**Uncharacterized protein (LMO7) in Gallus gallus**

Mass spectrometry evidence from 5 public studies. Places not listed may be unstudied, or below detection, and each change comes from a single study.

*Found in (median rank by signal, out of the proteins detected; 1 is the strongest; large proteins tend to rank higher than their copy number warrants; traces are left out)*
embryonic fibroblasts | rank 150 of 2300 (1 study)
bursa of Fabricius (Gallus gallus with Reticuloendotheliosis virus) | rank 1700 of 5600 (1 study)
chondrogenic micromass culture | rank 2500 of 5900 (1 study)
liver | rank 3000 of 5300 (1 study)

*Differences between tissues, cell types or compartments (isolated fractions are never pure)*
Gallus gallus embryo cells; migrasomes (collagen) vs cell body: 3x lower (n=3)
Gallus gallus embryo cells; migrasomes (trypsin) vs cell body: 3.3x lower (n=2)